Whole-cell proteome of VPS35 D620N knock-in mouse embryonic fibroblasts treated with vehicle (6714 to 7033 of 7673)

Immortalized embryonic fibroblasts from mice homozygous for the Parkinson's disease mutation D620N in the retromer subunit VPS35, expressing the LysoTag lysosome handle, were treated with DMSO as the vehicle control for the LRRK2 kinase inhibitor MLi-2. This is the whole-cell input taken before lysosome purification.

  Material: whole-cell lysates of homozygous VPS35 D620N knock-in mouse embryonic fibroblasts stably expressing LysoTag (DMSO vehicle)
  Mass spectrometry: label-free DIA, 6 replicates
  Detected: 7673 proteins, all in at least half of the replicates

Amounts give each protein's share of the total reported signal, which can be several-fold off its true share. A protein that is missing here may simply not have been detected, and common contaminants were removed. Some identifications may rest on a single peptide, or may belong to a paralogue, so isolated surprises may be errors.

Symbol	Protein name	Amount (ppm)	Found in
Arhgap11a	Rho GTPase-activating protein 11A	5	6/6
Wrap73	WD repeat-containing protein WRAP73	5	6/6
Sh2d1b	SH2 domain-containing protein 1B	5	6/6
Armcx1	Armadillo repeat-containing X-linked protein 1	5	6/6
Naa38	N-alpha-acetyltransferase 38, NatC auxiliary subunit	5	6/6
Arfgef1	Brefeldin A-inhibited guanine nucleotide-exchange protein 1	4.9	6/6
Cep162	Centrosomal protein of 162 kDa	4.9	6/6
Tatdn1	Deoxyribonuclease TATDN1	4.9	6/6
Clip3	CAP-Gly domain-containing linker protein 3	4.9	6/6
Cacul1	CDK2-associated and cullin domain-containing protein 1	4.9	6/6
Brpf3	Bromodomain and PHD finger-containing protein 3	4.9	6/6
Slc37a3	Sugar phosphate exchanger 3	4.9	6/6
Etnk1	Ethanolamine kinase 1	4.9	6/6
Znf740	Zinc finger protein 740	4.9	6/6
Rac2	Ras-related C3 botulinum toxin substrate 2	4.9	5/6
Zcchc2	Zinc finger CCHC domain-containing protein 2	4.9	6/6
Asxl2	Putative Polycomb group protein ASXL2	4.9	6/6
Enkd1	Enkurin domain-containing protein 1	4.9	6/6
Klf6	Krueppel-like factor 6	4.9	6/6
Ino80c	INO80 complex subunit C	4.9	6/6
Arl6	ADP-ribosylation factor-like protein 6	4.9	6/6
Trim26	Tripartite motif-containing protein 26	4.9	6/6
Slx4	Structure-specific endonuclease subunit SLX4	4.9	6/6
Q9CQ90	Uncharacterized protein C9orf85 homolog	4.9	6/6
Setd6	N-lysine methyltransferase SETD6	4.9	6/6
Hdac4	Histone deacetylase 4	4.9	6/6
Smcr8	Guanine nucleotide exchange protein SMCR8	4.9	6/6
Mageh1	Melanoma-associated antigen H1	4.9	6/6
Apba3	Amyloid-beta A4 precursor protein-binding family A member 3	4.9	3/6
Tex2	Testis-expressed protein 2	4.9	6/6
Edrf1	Erythroid differentiation-related factor 1	4.9	6/6
Sntb1	Beta-1-syntrophin	4.8	6/6
Sirt1	NAD-dependent protein deacetylase sirtuin-1	4.8	6/6
Akt2	RAC-beta serine/threonine-protein kinase	4.8	6/6
Emp2	Epithelial membrane protein 2	4.8	6/6
Lrrc8e	Volume-regulated anion channel subunit LRRC8E	4.8	6/6
Klk1b24	Kallikrein 1-related peptidase b24	4.8	6/6
Rtp4	Receptor-transporting protein 4	4.8	6/6
Stk38l	Serine/threonine-protein kinase 38-like	4.8	6/6
Hjurp	Holliday junction recognition protein	4.8	6/6
Prl7c1	Prolactin-7C1	4.8	6/6
Dph7	Diphthine methyltransferase	4.8	6/6
Cnksr3	Connector enhancer of kinase suppressor of ras 3	4.8	6/6
Cmtm6	CKLF-like MARVEL transmembrane domain-containing protein 6	4.8	6/6
Dolpp1	Dolichyldiphosphatase 1	4.8	6/6
Man1a1	Mannosyl-oligosaccharide 1,2-alpha-mannosidase IA	4.8	6/6
Pi4kb	Phosphatidylinositol 4-kinase beta	4.8	6/6
Castor1	Cytosolic arginine sensor for mTORC1 subunit 1	4.8	6/6
Szt2	KICSTOR complex protein SZT2	4.8	6/6
Nptxr	Neuronal pentraxin receptor	4.8	6/6
Lmx1a	LIM homeobox transcription factor 1-alpha	4.8	5/6
Unc119	Protein unc-119 homolog A	4.8	6/6
Vgll4	Transcription cofactor vestigial-like protein 4	4.8	6/6
Timm8a1	Mitochondrial import inner membrane translocase subunit Tim8 A	4.8	5/6
Polk	DNA polymerase kappa	4.8	6/6
Tuba8	Tubulin alpha-8 chain	4.8	6/6
Cep41	Centrosomal protein of 41 kDa	4.8	6/6
Fam20c	Extracellular serine/threonine protein kinase FAM20C	4.8	6/6
R3hcc1	R3H and coiled-coil domain-containing protein 1	4.8	6/6
Ap3m2	AP-3 complex subunit mu-2	4.8	6/6
Mtfp1	Mitochondrial fission process protein 1	4.8	6/6
Mettl21A	Protein N-lysine methyltransferase METTL21A	4.8	6/6
Mospd3	Motile sperm domain-containing protein 3	4.8	6/6
Itgb1bp1	Integrin beta-1-binding protein 1	4.8	6/6
Fxyd1	Phospholemman	4.7	6/6
Zdhhc18	Palmitoyltransferase ZDHHC18	4.7	6/6
Lgals9	Galectin-9	4.7	6/6
Tmem39b	Transmembrane protein 39B	4.7	6/6
Ptprd	Receptor-type tyrosine-protein phosphatase delta	4.7	6/6
Vps37a	Vacuolar protein sorting-associated protein 37A	4.7	6/6
Ssh3	Protein phosphatase Slingshot homolog 3	4.7	6/6
Znf131	Zinc finger protein 131	4.7	6/6
Phf12	PHD finger protein 12	4.7	6/6
Znf827	Zinc finger protein 827	4.7	6/6
Trim44	Tripartite motif-containing protein 44	4.7	6/6
Tango6	Transport and Golgi organization protein 6 homolog	4.7	6/6
Tk2	Thymidine kinase 2, mitochondrial	4.7	6/6
Lrrk2	Leucine-rich repeat serine/threonine-protein kinase 2	4.7	6/6
Tgfb1	Transforming growth factor beta-1 proprotein	4.7	6/6
Serinc3	Serine incorporator 3	4.7	6/6
Nckipsd	NCK-interacting protein with SH3 domain	4.7	6/6
C2cd2l	Phospholipid transfer protein C2CD2L	4.7	6/6
Chd9	Chromodomain-helicase-DNA-binding protein 9	4.7	6/6
Tenm4	Teneurin-4	4.7	6/6
Rnf26	E3 ubiquitin-protein ligase RNF26	4.6	6/6
Klhl42	Kelch-like protein 42	4.6	6/6
Ly96	Lymphocyte antigen 96	4.6	6/6
Tmub1	Transmembrane and ubiquitin-like domain-containing protein 1	4.6	6/6
Wdr24	GATOR2 complex protein WDR24	4.6	6/6
Brsk2	Serine/threonine-protein kinase BRSK2	4.6	4/6
Zmym5	Zinc finger MYM-type protein 5	4.6	6/6
Zfand1	AN1-type zinc finger protein 1	4.6	6/6
Rreb1	Ras-responsive element-binding protein 1	4.6	6/6
Pex1	Peroxisomal ATPase PEX1	4.6	6/6
B9d1	B9 domain-containing protein 1	4.6	6/6
Q8R092	Protein C1orf43 homolog	4.6	6/6
Top3a	DNA topoisomerase 3-alpha	4.6	6/6
Mvb12b	Multivesicular body subunit 12B	4.6	6/6
Cenpo	Centromere protein O	4.6	6/6
Uqcrh	Cytochrome b-c1 complex subunit 6, mitochondrial	4.6	6/6
Lrrtm3	Leucine-rich repeat transmembrane neuronal protein 3	4.6	6/6
Syk	Tyrosine-protein kinase SYK	4.6	6/6
S1pr3	Sphingosine 1-phosphate receptor 3	4.6	5/6
Rttn	Rotatin	4.6	6/6
Ccdc77	Coiled-coil domain-containing protein 77	4.6	4/6
Snx21	Sorting nexin-21	4.6	6/6
Crtc2	CREB-regulated transcription coactivator 2	4.6	6/6
Cbx2	Chromobox protein homolog 2	4.6	6/6
Mus81	Structure-specific endonuclease subunit MUS81	4.6	6/6
Arhgap12	Rho GTPase-activating protein 12	4.6	6/6
Hrob	Homologous recombination OB-fold protein	4.6	6/6
Gpalpp1	GPALPP motifs-containing protein 1	4.6	6/6
Hdac8	Histone deacetylase 8	4.5	6/6
Adgrl1	Adhesion G protein-coupled receptor L1	4.5	6/6
Pcnx3	Pecanex-like protein 3	4.5	6/6
Vnn1	Pantetheinase	4.5	6/6
Tlr2	Toll-like receptor 2	4.5	6/6
Sirt3	NAD-dependent protein deacetylase sirtuin-3	4.5	6/6
Snx13	Sorting nexin-13	4.5	6/6
Avl9	Late secretory pathway protein AVL9 homolog	4.5	6/6
Cd99l2	CD99 antigen-like protein 2	4.5	6/6
Uqcc4	Ubiquinol-cytochrome c reductase complex assembly factor 4	4.5	6/6
Htra1	Serine protease HTRA1	4.5	6/6
Pard6g	Partitioning defective 6 homolog gamma	4.5	6/6
Icam1	Intercellular adhesion molecule 1	4.5	6/6
Plekhg2	Pleckstrin homology domain-containing family G member 2	4.5	6/6
Zbtb14	Zinc finger and BTB domain-containing protein 14	4.4	6/6
Snx19	Sorting nexin-19	4.4	6/6
Aff1	AF4/FMR2 family member 1	4.4	6/6
Tubgcp5	Gamma-tubulin complex component 5	4.4	6/6
Ero1b	ERO1-like protein beta	4.4	6/6
Pag1	Phosphoprotein associated with glycosphingolipid-enriched microdomains 1	4.4	5/6
Bsdc1	BSD domain-containing protein 1	4.4	6/6
Edem1	ER degradation-enhancing alpha-mannosidase-like protein 1	4.4	6/6
Mastl	Serine/threonine-protein kinase greatwall	4.4	6/6
Wasf1	Actin-binding protein WASF1	4.4	6/6
Spry2	Protein sprouty homolog 2	4.4	6/6
Dusp14	Dual specificity protein phosphatase 14	4.4	6/6
Cmip	C-Maf-inducing protein	4.4	6/6
Anks1a	Ankyrin repeat and SAM domain-containing protein 1A	4.4	6/6
Irs2	Insulin receptor substrate 2	4.4	6/6
Cyth2	Cytohesin-2	4.4	5/6
Q922M7	Ashwin	4.4	6/6
Arv1	Protein ARV1	4.4	6/6
Stk11	Serine/threonine-protein kinase STK11	4.4	6/6
Chka	Choline kinase alpha	4.4	6/6
Znf451	E3 SUMO-protein ligase ZNF451	4.4	6/6
Ldb3	LIM domain-binding protein 3	4.4	6/6
Enpp5	Ectonucleotide pyrophosphatase/phosphodiesterase family member 5	4.3	6/6
S100a16	Protein S100-A16	4.3	6/6
N4bp1	NEDD4-binding protein 1	4.3	6/6
Rest	RE1-silencing transcription factor	4.3	6/6
Cyp4f14	Leukotriene-B4 omega-hydroxylase 3	4.3	4/6
Pfkfb1	6-phosphofructo-2-kinase/fructose-2,6-bisphosphatase 1	4.3	6/6
Tepsin	AP-4 complex accessory subunit Tepsin	4.3	6/6
Med26	Mediator of RNA polymerase II transcription subunit 26	4.3	6/6
Miga2	Mitoguardin 2	4.3	6/6
Cd163	Scavenger receptor cysteine-rich type 1 protein M130	4.3	6/6
Tent4a	Terminal nucleotidyltransferase 4A	4.3	6/6
Slc25a26	Mitochondrial S-adenosylmethionine carrier protein	4.3	6/6
Pigm	GPI alpha-1,4-mannosyltransferase I, catalytic subunit	4.3	6/6
Syt11	Synaptotagmin-11	4.3	6/6
Lysmd3	LysM and putative peptidoglycan-binding domain-containing protein 3	4.3	5/6
Mast4	Microtubule-associated serine/threonine-protein kinase 4	4.3	6/6
Crtc1	CREB-regulated transcription coactivator 1	4.3	6/6
Ankib1	Ankyrin repeat and IBR domain-containing protein 1	4.3	6/6
Pdcd7	Programmed cell death protein 7	4.3	6/6
Ctsf	Cathepsin F	4.3	5/6
Per1	Period circadian protein homolog 1	4.3	6/6
Fah	Fumarylacetoacetase	4.3	6/6
Paox	Peroxisomal N(1)-acetyl-spermine/spermidine oxidase	4.3	6/6
Yaf2	YY1-associated factor 2	4.3	6/6
Cep44	Centrosomal protein of 44 kDa	4.3	6/6
Tmem128	Transmembrane protein 128	4.3	6/6
Ppm1d	Protein phosphatase 1D	4.3	6/6
Znf629	Zinc finger protein 629	4.3	6/6
Q3UE31	Uncharacterized protein KIAA0930 homolog	4.3	6/6
Cpa4	Carboxypeptidase A4	4.3	6/6
Mthfs	5-formyltetrahydrofolate cyclo-ligase	4.2	6/6
Ogg1	N-glycosylase/DNA lyase	4.2	6/6
Coa8	Cytochrome c oxidase assembly factor 8	4.2	6/6
Ccdc186	Coiled-coil domain-containing protein 186	4.2	6/6
Dnaja4	DnaJ homolog subfamily A member 4	4.2	6/6
Ash1l	Histone-lysine N-methyltransferase ASH1L	4.2	6/6
Frmd5	FERM domain-containing protein 5	4.2	6/6
Man2a2	Alpha-mannosidase 2x	4.2	6/6
Nudt12	NAD-capped RNA hydrolase NUDT12	4.2	6/6
Tgfbrap1	Transforming growth factor-beta receptor-associated protein 1	4.2	6/6
Glipr1	Glioma pathogenesis-related protein 1	4.2	6/6
Nek6	Serine/threonine-protein kinase Nek6	4.2	6/6
Kif3b	Kinesin-like protein KIF3B	4.2	6/6
Tmem131l	Transmembrane protein 131-like	4.2	6/6
Tmem127	Transmembrane protein 127	4.2	6/6
Parp9	Protein mono-ADP-ribosyltransferase PARP9	4.2	6/6
Sap30l	Histone deacetylase complex subunit SAP30L	4.2	3/6
Runx1	Runt-related transcription factor 1	4.2	6/6
Itgb7	Integrin beta-7	4.2	6/6
Sik3	Serine/threonine-protein kinase SIK3	4.2	6/6
Timm10	Mitochondrial import inner membrane translocase subunit Tim10	4.2	6/6
Katna1	Katanin p60 ATPase-containing subunit A1	4.2	6/6
Fam118a	Protein FAM118A	4.2	6/6
Zcchc4	rRNA N(6)-adenosine-methyltransferase ZCCHC4	4.2	6/6
Fbxo5	F-box only protein 5	4.1	6/6
Sdccag8	Serologically defined colon cancer antigen 8 homolog	4.1	5/6
Ets1	Protein C-ets-1	4.1	6/6
Klc4	Kinesin light chain 4	4.1	6/6
Nsmaf	Protein FAN	4.1	6/6
Tgfb2	Transforming growth factor beta-2 proprotein	4.1	6/6
Fgd5	FYVE, RhoGEF and PH domain-containing protein 5	4.1	5/6
Dpp8	Dipeptidyl peptidase 8	4.1	6/6
Kiaa1328	Protein hinderin	4.1	6/6
Clk2	Dual specificity protein kinase CLK2	4.1	6/6
Ubn1	Ubinuclein-1	4.1	6/6
Tgs1	Trimethylguanosine synthase	4.1	6/6
Trim7	E3 ubiquitin-protein ligase TRIM7	4.1	5/6
Ulk1	Serine/threonine-protein kinase ULK1	4.1	6/6
Cep250	Centrosome-associated protein CEP250	4.1	6/6
Zbtb20	Zinc finger and BTB domain-containing protein 20	4.1	6/6
Nr2c2ap	Nuclear receptor 2C2-associated protein	4.1	6/6
Htr1b	5-hydroxytryptamine receptor 1B	4.1	5/6
Tnrc6c	Trinucleotide repeat-containing gene 6C protein	4.1	6/6
Aste1	Single-strand DNA endonuclease ASTE1	4.1	5/6
Casp8ap2	CASP8-associated protein 2	4.1	6/6
Adamts12	A disintegrin and metalloproteinase with thrombospondin motifs 12	4.1	6/6
Mtfmt	Methionyl-tRNA formyltransferase, mitochondrial	4.1	6/6
Rimoc1	RAB7A-interacting MON1-CCZ1 complex subunit 1	4.1	6/6
Asb3	Ankyrin repeat and SOCS box protein 3	4.1	6/6
Midn	Midnolin	4.1	6/6
C1qtnf12	Adipolin	4	3/6
Prrx2	Paired mesoderm homeobox protein 2	4	6/6
Cdc42ep2	Cdc42 effector protein 2	4	6/6
Dipk1b	Divergent protein kinase domain 1B	4	6/6
Snai1	Zinc finger protein SNAI1	4	6/6
Suco	SUN domain-containing ossification factor	4	6/6
Epha3	Ephrin type-A receptor 3	4	4/6
Aftph	Aftiphilin	4	6/6
Fancd2	Fanconi anemia group D2 protein homolog	4	6/6
Wdr73	Integrator complex assembly factor WDR73	4	6/6
Slc2a6	Solute carrier family 2, facilitated glucose transporter member 6	4	6/6
Neu3	Sialidase-3	4	5/6
Myo3b	Myosin-IIIb	4	6/6
Tmem231	Transmembrane protein 231	4	6/6
Rab20	Ras-related protein Rab-20	4	6/6
U2af1l4	Splicing factor U2AF 26 kDa subunit	4	6/6
Cdca3	Cell division cycle-associated protein 3	4	6/6
Agtrap	Type-1 angiotensin II receptor-associated protein	4	6/6
Slc35d1	Nucleotide sugar transporter SLC35D1	4	6/6
Appbp2	Amyloid protein-binding protein 2	4	6/6
Rnf4	E3 ubiquitin-protein ligase RNF4	4	6/6
Dph6	Diphthine--ammonia ligase	4	6/6
Faim	Fas apoptotic inhibitory molecule 1	4	6/6
Iqsec2	IQ motif and SEC7 domain-containing protein 2	4	6/6
Rrn3	RNA polymerase I-specific transcription initiation factor RRN3	4	6/6
Prmt6	Protein arginine N-methyltransferase 6	3.9	6/6
Tmem41a	Transmembrane protein 41A	3.9	6/6
Cntrl	Centriolin	3.9	4/6
Camk1d	Calcium/calmodulin-dependent protein kinase type 1D	3.9	6/6
Epb41l5	Band 4.1-like protein 5	3.9	6/6
Ccdc14	Coiled-coil domain-containing protein 14	3.9	5/6
Pprc1	Peroxisome proliferator-activated receptor gamma coactivator-related protein 1	3.9	6/6
Lrrc42	Leucine-rich repeat-containing protein 42	3.9	6/6
Chkb	Choline/ethanolamine kinase	3.9	5/6
Arl10	ADP-ribosylation factor-like protein 10	3.9	6/6
Peg10	Retrotransposon-derived protein PEG10	3.9	6/6
Rpl37	Large ribosomal subunit protein eL37	3.9	6/6
Cenpp	Centromere protein P	3.9	6/6
Ggact	Gamma-glutamylaminecyclotransferase	3.9	6/6
Zfyve26	Zinc finger FYVE domain-containing protein 26	3.9	6/6
Dtl	Denticleless protein homolog	3.9	6/6
Dync2i2	Cytoplasmic dynein 2 intermediate chain 2	3.9	6/6
Trpc4ap	Short transient receptor potential channel 4-associated protein	3.9	6/6
Glul	Glutamine synthetase	3.9	6/6
Ap5m1	AP-5 complex subunit mu-1	3.9	6/6
Adam8	Disintegrin and metalloproteinase domain-containing protein 8	3.9	6/6
Med11	Mediator of RNA polymerase II transcription subunit 11	3.9	6/6
Epc1	Enhancer of polycomb homolog 1	3.9	6/6
Mttp	Microsomal triglyceride transfer protein large subunit	3.9	6/6
Brwd1	Bromodomain and WD repeat-containing protein 1	3.9	6/6
Btbd1	BTB/POZ domain-containing protein 1	3.9	5/6
Rab11fip2	Rab11 family-interacting protein 2	3.9	6/6
Spry4	Protein sprouty homolog 4	3.9	6/6
Clk4	Dual specificity protein kinase CLK4	3.9	6/6
Cep120	Centrosomal protein of 120 kDa	3.9	6/6
Cyp4v2	Cytochrome P450 4V2	3.9	6/6
Trit1	tRNA dimethylallyltransferase	3.8	5/6
Srxn1	Sulfiredoxin-1	3.8	6/6
Sfxn5	Sideroflexin-5	3.8	6/6
Evi5	Ecotropic viral integration site 5 protein	3.8	6/6
Glb1l	Beta-galactosidase-1-like protein	3.8	6/6
Rxylt1	Ribitol-5-phosphate xylosyltransferase 1	3.8	6/6
Alms1	Centrosome-associated protein ALMS1	3.8	6/6
Ccdc66	Coiled-coil domain-containing protein 66	3.8	6/6
Nsun6	tRNA (cytosine(72)-C(5))-methyltransferase NSUN6	3.8	6/6
Cdan1	Codanin-1	3.8	6/6
Tspan5	Tetraspanin-5	3.8	6/6
Rmnd1	Required for meiotic nuclear division protein 1 homolog	3.8	6/6
Dpcd	Protein DPCD	3.8	6/6
Snx24	Sorting nexin-24	3.8	6/6
Mtnap1	Mitochondrial nucleoid-associated protein 1	3.7	6/6
Tctn1	Tectonic-1	3.7	6/6
Bpgm	Bisphosphoglycerate mutase	3.7	6/6
Slc25a37	Mitoferrin-1	3.7	6/6
Dis3l2	DIS3-like exonuclease 2	3.7	6/6
Cdk19	Cyclin-dependent kinase 19	3.7	6/6
Mblac2	Acyl-coenzyme A thioesterase MBLAC2	3.7	6/6
Lyst	Lysosomal-trafficking regulator	3.7	6/6
Fam20a	Pseudokinase FAM20A	3.7	6/6
Fbxl3	F-box/LRR-repeat protein 3	3.7	6/6
Kctd9	BTB/POZ domain-containing protein KCTD9	3.7	6/6
Pan2	PAN2-PAN3 deadenylation complex catalytic subunit Pan2	3.7	6/6
Cln3	Battenin	3.7	6/6
Angpt4	Angiopoietin-4	3.7	5/6
Prelid3b	PRELI domain containing protein 3B	3.7	6/6
Rps6kb2	Ribosomal protein S6 kinase beta-2	3.7	6/6
Rmi1	RecQ-mediated genome instability protein 1	3.7	6/6
Rabgap1l	Rab GTPase-activating protein 1-like	3.7	6/6
Fhip1b	FHF complex subunit HOOK-interacting protein 1B	3.7	6/6
Adck5	Uncharacterized aarF domain-containing protein kinase 5	3.7	6/6
Wdr53	WD repeat-containing protein 53	3.7	6/6
Rnf185	E3 ubiquitin-protein ligase RNF185	3.7	6/6